Homo sapiens TMEM203 Transmembrane protein 203 [Q969S6]

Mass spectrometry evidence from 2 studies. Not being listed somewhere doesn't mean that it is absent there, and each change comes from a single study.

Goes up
ancestral SARS-CoV-2 (3 days) vs not infected [human Calu-3 lung adenocarcinoma cells]: 1.4× (n=3)
alpha variant SARS-CoV-2 (7 days) vs not infected [human Calu-3 lung adenocarcinoma cells]: 1.3× (n=3)
MYLIP knockdown vs non-targeting control [lysosomes isolated by Lyso-IP from human K562 CRISPRi cells (total lysosomal extract)]: 1.8× (n=3)